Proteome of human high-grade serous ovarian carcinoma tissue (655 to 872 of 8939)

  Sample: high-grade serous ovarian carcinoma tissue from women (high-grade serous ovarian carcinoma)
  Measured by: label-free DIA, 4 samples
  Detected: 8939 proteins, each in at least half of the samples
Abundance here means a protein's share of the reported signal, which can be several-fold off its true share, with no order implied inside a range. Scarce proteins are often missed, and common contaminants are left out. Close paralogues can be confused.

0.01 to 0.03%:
  AARS1, Alanine--tRNA ligase, cytoplasmic
  ACAA2, 3-ketoacyl-CoA thiolase, mitochondrial
  ACAT1, Acetyl-CoA acetyltransferase, mitochondrial
  ACLY, ATP-citrate synthase
  ACOT9, Acyl-coenzyme A thioesterase 9, mitochondrial
  ACP1, Low molecular weight phosphotyrosine protein phosphatase
  ADIRF, Adipogenesis regulatory factor
  AGT, Angiotensinogen
  AHNAK2, Protein AHNAK2
  AK1, Adenylate kinase isoenzyme 1
  AK3, GTP:AMP phosphotransferase AK3, mitochondrial
  ALDH6A1, Methylmalonate-semialdehyde/malonate-semialdehyde dehydrogenase [acylating], mitochondrial
  ALDH9A1, 4-trimethylaminobutyraldehyde dehydrogenase
  AMBP, Protein AMBP
  ANXA7, Annexin A7
  AP2B1, AP-2 complex subunit beta
  APOB, Apolipoprotein B-100
  APOC3, Apolipoprotein C-III
  ARF6, ADP-ribosylation factor 6
  ARHGAP1, Rho GTPase-activating protein 1
  ARL6IP5, PRA1 family protein 3
  ARPC1A, Actin-related protein 2/3 complex subunit 1A
  ATP1B3, Sodium/potassium-transporting ATPase subunit beta-3
  ATP5PF, ATP synthase peripheral stalk subunit F6, mitochondrial
  BAG6, Large proline-rich protein BAG6
  BCAT1, Branched-chain-amino-acid aminotransferase, cytosolic
  BTF3L4, Transcription factor BTF3 homolog 4
  CA2, Carbonic anhydrase 2
  CAPRIN1, Caprin-1
  CAST, Calpastatin
  CAT, Catalase
  CD81, CD81 antigen
  CISD1, CDGSH iron-sulfur domain-containing protein 1
  CKB, Creatine kinase B-type
  COL6A1, Collagen alpha-1(VI) chain
  COL6A2, Collagen alpha-2(VI) chain
  COL6A3, Collagen alpha-3(VI) chain
  COPB2, Coatomer subunit beta'
  COPG1, Coatomer subunit gamma-1
  COTL1, Coactosin-like protein
  COX6B1, Cytochrome c oxidase subunit 6B1
  COX6C, Cytochrome c oxidase subunit 6C
  COX7C, Cytochrome c oxidase subunit 7C, mitochondrial
  CSRP1, Cysteine and glycine-rich protein 1
  CTNNA1, Catenin alpha-1
  CTNND1, Catenin delta-1
  DAD1, Dolichyl-diphosphooligosaccharide--protein glycosyltransferase subunit DAD1
  DARS1, Aspartate--tRNA ligase, cytoplasmic
  DDAH2, Putative hydrolase DDAH2
  DDB1, DNA damage-binding protein 1
  DDX46, Probable ATP-dependent RNA helicase DDX46
  DECR1, 2,4-dienoyl-CoA reductase [(3E)-enoyl-CoA-producing], mitochondrial
  DHX15, ATP-dependent RNA helicase DHX15
  DLD, Dihydrolipoyl dehydrogenase, mitochondrial
  DNPH1, 5-hydroxymethyl-dUMP N-hydrolase
  DPP3, Dipeptidyl peptidase 3
  EIF1, Eukaryotic translation initiation factor 1
  EIF2S1, Eukaryotic translation initiation factor 2 subunit 1
  EIF2S3, Eukaryotic translation initiation factor 2 subunit 3
  EIF3H, Eukaryotic translation initiation factor 3 subunit H
  EIF4A3, Eukaryotic initiation factor 4A-III
  EIF6, Eukaryotic translation initiation factor 6
  ENO3, Beta-enolase
  EPCAM, Epithelial cell adhesion molecule
  ERGIC1, Endoplasmic reticulum-Golgi intermediate compartment protein 1
  ETFB, Electron transfer flavoprotein subunit beta
  FAM162A, Protein FAM162A
  FAU, Ubiquitin-like FUBI-ribosomal protein eS30 fusion protein
  FBL, rRNA 2'-O-methyltransferase fibrillarin
  FDPS, Farnesyl pyrophosphate synthase
  G6PD, Glucose-6-phosphate 1-dehydrogenase
  GAA, Lysosomal alpha-glucosidase
  GATD3, Glutamine amidotransferase-like class 1 domain-containing protein 3, mitochondrial
  GBP1, Guanylate-binding protein 1
  GCA, Grancalcin
  GLOD4, Glyoxalase domain-containing protein 4
  GLUD1, Glutamate dehydrogenase 1, mitochondrial
  GNB1, Guanine nucleotide-binding protein G(I)/G(S)/G(T) subunit beta-1
  GNG12, Guanine nucleotide-binding protein G(I)/G(S)/G(O) subunit gamma-12
  GNG5, Guanine nucleotide-binding protein G(I)/G(S)/G(O) subunit gamma-5
  GOT2, Aspartate aminotransferase, mitochondrial
  GPNMB, Transmembrane glycoprotein NMB
  GRHPR, Glyoxylate reductase/hydroxypyruvate reductase
  H1-3, Histone H1.3
  HBG2, Hemoglobin subunit gamma-2
  HLA-B, HLA class I histocompatibility antigen, B alpha chain
  HMGA1, High mobility group protein HMG-I/HMG-Y
  HMGB3, High mobility group protein B3
  HMGN3, High mobility group nucleosome-binding domain-containing protein 3
  HNRNPA0, Heterogeneous nuclear ribonucleoprotein A0
  HNRNPH2, Heterogeneous nuclear ribonucleoprotein H2
  HNRNPL, Heterogeneous nuclear ribonucleoprotein L
  HNRNPUL1, Heterogeneous nuclear ribonucleoprotein U-like protein 1
  HNRNPUL2, Heterogeneous nuclear ribonucleoprotein U-like protein 2
  IARS1, Isoleucine--tRNA ligase, cytoplasmic
  IGHV3-7, Immunoglobulin heavy variable 3-7
  IGHV3-72, Immunoglobulin heavy variable 3-72
  IGKV2-28/IGKV2D-28, Immunoglobulin kappa variable 2-28
  IGKV3D-11/IGKV3-11, Immunoglobulin kappa variable 3D-11
  IMMT, MICOS complex subunit MIC60
  IMPDH2, Inosine-5'-monophosphate dehydrogenase 2
  IPO4, Importin-4
  ISOC1, Isochorismatase domain-containing protein 1
  ITIH1, Inter-alpha-trypsin inhibitor heavy chain H1
  ITIH4, Inter-alpha-trypsin inhibitor heavy chain H4
  KHSRP, Far upstream element-binding protein 2
  KNG1, Kininogen-1
  LAS1L, Ribosomal biogenesis protein LAS1L
  LMAN1, Protein ERGIC-53
  LMNB2, Lamin-B2
  MAL2, Protein MAL2
  MAPRE1, Microtubule-associated protein RP/EB family member 1
  MAT2B, Methionine adenosyltransferase 2 subunit beta
  MCM7, DNA replication licensing factor MCM7
  MLEC, Malectin
  MRPL12, Large ribosomal subunit protein bL12m
  MSLN, Mesothelin
  MT-ATP6, ATP synthase F(0) complex subunit a
  MT1X, Metallothionein-1X
  MTPN, Myotrophin
  MX1, Interferon-induced GTP-binding protein Mx1
  MYDGF, Myeloid-derived growth factor
  NANS, N-acetylneuraminate-9-phosphate synthase
  NCKAP1, Nck-associated protein 1
  NCLN, BOS complex subunit NCLN
  NDUFA4, Cytochrome c oxidase subunit NDUFA4
  NDUFV2, NADH dehydrogenase [ubiquinone] flavoprotein 2, mitochondrial
  NIPSNAP2, Protein NipSnap homolog 2
  NPEPPS, Puromycin-sensitive aminopeptidase
  NUDCD1, NudC domain-containing protein 1
  NUP153, Nuclear pore complex protein Nup153
  OAS3, 2'-5'-oligoadenylate synthase 3
  OTUB1, Ubiquitin thioesterase OTUB1
  OXSR1, Serine/threonine-protein kinase OSR1
  P0DOX7, Immunoglobulin kappa light chain
  P4HA1, Prolyl 4-hydroxylase subunit alpha-1
  PABPN1, Polyadenylate-binding protein 2
  PCYOX1, Prenylcysteine oxidase 1
  PDAP1, 28 kDa heat- and acid-stable phosphoprotein
  PEA15, Astrocytic phosphoprotein PEA-15
  PFDN6, Prefoldin subunit 6
  PLEC, Plectin
  PML, Protein PML
  POR, NADPH--cytochrome P450 reductase
  PPP2CA, Serine/threonine-protein phosphatase 2A catalytic subunit alpha isoform
  PRMT5, Protein arginine N-methyltransferase 5
  PSAT1, Phosphoserine aminotransferase
  PSMA2, Proteasome subunit alpha type-2
  PSMA3, Proteasome subunit alpha type-3
  PSMA6, Proteasome subunit alpha type-6
  PSMC1, 26S proteasome regulatory subunit 4
  PSMD14, 26S proteasome non-ATPase regulatory subunit 14
  RAB10, Ras-related protein Rab-10
  RAB18, Ras-related protein Rab-18
  RAB1A, Ras-related protein Rab-1A
  RAB2A, Ras-related protein Rab-2A
  RAD23B, UV excision repair protein RAD23 homolog B
  RALA, Ras-related protein Ral-A
  RCN2, Reticulocalbin-2
  REEP5, Receptor expression-enhancing protein 5
  RNH1, Ribonuclease inhibitor
  RPL36A, Large ribosomal subunit protein eL42
  RTCB, RNA-splicing ligase RtcB homolog
  RUVBL1, RuvB-like 1
  S100A16, Protein S100-A16
  SAA4, Serum amyloid A-4 protein
  SARNP, SAP domain-containing ribonucleoprotein
  SARS1, Serine--tRNA ligase, cytoplasmic
  SCP2, Sterol carrier protein 2
  SEC22B, Vesicle-trafficking protein SEC22b
  SEC31A, Protein transport protein Sec31A
  SEC61A1, Protein transport protein Sec61 subunit alpha isoform 1
  SEC61B, Protein transport protein Sec61 subunit beta
  SEPHS1, Selenide, water dikinase 1
  SEPTIN2, Septin-2
  SERBP1, SERPINE1 mRNA-binding protein 1
  SF1, Splicing factor 1
  SF3B2, Splicing factor 3B subunit 2
  SH3BGRL, Adapter SH3BGRL
  SLC25A1, Tricarboxylate transport protein, mitochondrial
  SLC25A24, Mitochondrial adenyl nucleotide antiporter SLC25A24
  SLC34A2, Sodium-dependent phosphate transport protein 2B
  SLC4A1, Band 3 anion transport protein
  SNRNP70, U1 small nuclear ribonucleoprotein 70 kDa
  SNRPGP15/SNRPG, Putative small nuclear ribonucleoprotein G-like protein 15
  SNU13, NHP2-like protein 1
  SPTAN1, Spectrin alpha chain, non-erythrocytic 1
  SPTBN1, Spectrin beta chain, non-erythrocytic 1
  SRP54, Signal recognition particle subunit SRP54
  SRSF1, Serine/arginine-rich splicing factor 1
  SSBP1, Single-stranded DNA-binding protein, mitochondrial
  STOML2, Stomatin-like protein 2, mitochondrial
  STT3A, Dolichyl-diphosphooligosaccharide--protein glycosyltransferase subunit STT3A
  SUCLG1, Succinate--CoA ligase [ADP/GDP-forming] subunit alpha, mitochondrial
  SUCLG2, Succinate--CoA ligase [GDP-forming] subunit beta, mitochondrial
  SYNCRIP, Heterogeneous nuclear ribonucleoprotein Q
  TACSTD2, Tumor-associated calcium signal transducer 2
  TBXAS1, Thromboxane-A synthase
  TCP1, T-complex protein 1 subunit alpha
  TFG, Protein TFG
  TGFBI, Transforming growth factor-beta-induced protein ig-h3
  TMT1A, Thiol S-methyltransferase TMT1A
  TPD52L2, Tumor protein D54
  TPM1, Tropomyosin alpha-1 chain
  TPM2, Tropomyosin beta chain
  TSN, Translin
  TSPO, Translocator protein
  TWF2, Twinfilin-2
  TYMP, Thymidine phosphorylase
  UQCRB, Cytochrome b-c1 complex subunit 7
  UQCRC2, Cytochrome b-c1 complex subunit 2, mitochondrial
  UQCRH, Cytochrome b-c1 complex subunit 6, mitochondrial
  USP5, Ubiquitin carboxyl-terminal hydrolase 5
  VAPA, Vesicle-associated membrane protein-associated protein A
  VPS26A, Vacuolar protein sorting-associated protein 26A
  VPS29, Vacuolar protein sorting-associated protein 29
  XPO1, Exportin-1
  ZYX, Zyxin